Polar metabolites in human 143B osteosarcoma cells expressing yeast URA1

Human 143B osteosarcoma cells were engineered to express URA1 from baker's yeast, a cytosolic dihydroorotate dehydrogenase that uses fumarate, not ubiquinone, as its electron acceptor. This lets the cells make pyrimidines without a working mitochondrial electron transport chain. The cells received only the ethanol vehicle for 24 hours, and their polar metabolites were measured by HILIC liquid chromatography–mass spectrometry.

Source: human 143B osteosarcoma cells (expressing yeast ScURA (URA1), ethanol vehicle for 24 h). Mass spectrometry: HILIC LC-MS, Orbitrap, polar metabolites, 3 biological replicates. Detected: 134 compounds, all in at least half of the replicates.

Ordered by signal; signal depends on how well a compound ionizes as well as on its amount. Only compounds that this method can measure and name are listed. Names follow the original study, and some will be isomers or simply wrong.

rank,molecule,found_in
1,Phosphocholine,3/3
2,Glutamine,3/3
3,Leucine or Isoleucine,3/3
4,Proline,3/3
5,Glutathione,3/3
6,Phenylalanine,3/3
7,Pantothenic acid,3/3
8,Glutamic acid,3/3
9,Threonine,3/3
10,Citric acid,3/3
11,Tyrosine,3/3
12,Valine,3/3
13,N-Acetylaspartic acid,3/3
14,Methionine,3/3
15,Lactic acid,3/3
16,Creatine,3/3
17,UDP-N-acetylglucosamine,3/3
18,Malic acid,3/3
19,Arginine,3/3
20,ATP,3/3
21,Histidine,3/3
22,Tryptophan,3/3
23,Sarcosine,3/3
24,Alanine,3/3
25,NAD+,3/3
26,Trigonelline,3/3
27,S-Adenosylmethionine,3/3
28,Thiamine (tentative),3/3
29,Aspartic acid,3/3
30,Choline (tentative),3/3
31,Hexose phosphate,3/3
32,Methylthioadenosine,3/3
33,Serine,3/3
34,Lysine,3/3
35,Nicotinamide,3/3
36,N-Acetylglutamic acid,3/3
37,ADP,3/3
38,trans-Aconitic acid (tentative),3/3
39,Cystathionine,3/3
40,2-Oxoglutaric acid,3/3
41,GTP,3/3
42,N-Acetylglutamine,3/3
43,UTP,3/3
44,Betaine,3/3
45,CTP,3/3
46,Erythronic acid (tentative),3/3
47,Pyridoxal,3/3
48,Ketoleucine,3/3
49,Pyruvic acid,3/3
50,Methionine sulfoxide,3/3
51,N-Acetylneuraminic acid,3/3
52,gamma-Glutamylglutamic acid,3/3
53,beta-Alanine,3/3
54,2-Hydroxyglutaric acid,3/3
55,AMP,3/3
56,gamma-Glutamylglutamine,3/3
57,Sphingosine,3/3
58,Kynurenine,3/3
59,Inositol,3/3
60,GDP,3/3
61,Glycine,3/3
62,3-(3-Hydroxyphenyl)-3-hydroxypropanoic acid,3/3
63,CAR 2:0,3/3
64,4-Hydroxyphenyllactic acid,3/3
65,2-Phosphoglyceric acid,3/3
66,N-Acetylaspartylglutamic acid,3/3
67,Carnitine,3/3
68,Phosphoserine,3/3
69,Ornithine,3/3
70,Orotic acid,3/3
71,Sedoheptulose 7-phosphate,3/3
72,Ergothioneine,3/3
73,Glutathione disulfide,3/3
74,N6-Acetyllysine,3/3
75,"N6,N6,N6-Trimethyllysine",3/3
76,CDP,3/3
77,CAR 3:0,3/3
78,Acetyl-CoA,3/3
79,CMP-N-acetylneuraminic acid,3/3
80,Uridine,2/3
81,Dihydroxyacetone phosphate or Glyceraldehyde phosphate,3/3
82,N-Acetylserotonin,3/3
83,CAR 4:0;Me,3/3
84,FMN,3/3
85,5-Hydroxyindoleacetic acid (tentative),3/3
86,Taurine,3/3
87,CAR 3:0;2Me,3/3
88,UDP-glucuronic acid,3/3
89,NADP+,3/3
90,7-Methylguanine (tentative),3/3
91,3-Dehydroxycarnitine,3/3
92,CMP,3/3
93,Ribose 5-phosphate (tentative),3/3
94,Argininosuccinic acid,3/3
95,Asparagine,3/3
96,Deoxycytidine,3/3
97,NADPH,3/3
98,Itaconic acid,3/3
99,CDP-choline,3/3
100,Riboflavin,3/3
101,Creatinine (tentative),3/3
102,S-(2-Succinyl)glutathione,3/3
103,Folic acid,3/3
104,UDP-glucose,3/3
105,Cysteine-S-sulfate,3/3
106,S-Adenosylhomocysteine,3/3
107,cAMP,3/3
108,FGAR (tentative),3/3
109,Guanidoacetic acid,3/3
110,Orotidine,3/3
111,5-Aminolevulinic acid (tentative),3/3
112,GMP,3/3
113,FAD,3/3
114,ADP-glucose or GDP-fucose,3/3
115,CAR 5:0,3/3
116,Imidazoleacetic acid (tentative),3/3
117,Methyluridine (tentative),3/3
118,N-Acetylhistidine (tentative),3/3
119,IMP,3/3
120,dTTP (tentative),3/3
121,Guanosine,3/3
122,Cytidine,3/3
123,Hypotaurine,3/3
124,CDP-ethanolamine,3/3
125,Coenzyme A,3/3
126,UMP,3/3
127,4a-Carbinolamine tetrahydrobiopterin,3/3
128,dAMP,3/3
129,gamma-Glutamylcysteine,3/3
130,Inosine,3/3
131,N-Monomethylarginine,3/3
132,ADP-ribose,3/3
133,Adenylosuccinic acid,3/3
134,Uracil,2/3

Phosphocholine and glutamine dominate, followed by amino acids and pantothenic acid from the medium, and glutathione. Orotic acid, the product of the dihydroorotate dehydrogenase reaction, is detected at a modest level alongside orotidine and UMP.